Title: Macaca fascicularis DAZ associated protein 1 (DAZAP1) [A0A2K5UA56]

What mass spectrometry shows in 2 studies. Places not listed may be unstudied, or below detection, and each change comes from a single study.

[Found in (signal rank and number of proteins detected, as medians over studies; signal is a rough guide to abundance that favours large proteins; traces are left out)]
* liver  rank 1800 of 4300 (1 study)
* cerebral cortex  rank 2500 of 5300 (1 study)
* spinal cord  rank 3100 of 5200 (1 study)